PE O-14:1_22:6

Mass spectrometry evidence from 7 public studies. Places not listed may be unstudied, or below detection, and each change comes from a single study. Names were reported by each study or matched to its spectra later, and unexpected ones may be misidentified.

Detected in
* white adipose tissue (Mus musculus) | 2 studies
* skeletal muscle (Danio rerio) | 1 study
* MIA PaCa-2 cells (Homo sapiens) | 1 study
* heart (Mus musculus) | 1 study
* brown adipose tissue (Mus musculus) | 1 study
* skeletal muscle (Mus musculus) | 1 study
* testis (Mus musculus) | 1 study
* retina (Mus musculus) | 1 study

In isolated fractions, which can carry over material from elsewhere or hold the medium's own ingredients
* skeletal muscle, mitochondria (Mus musculus) | 1 study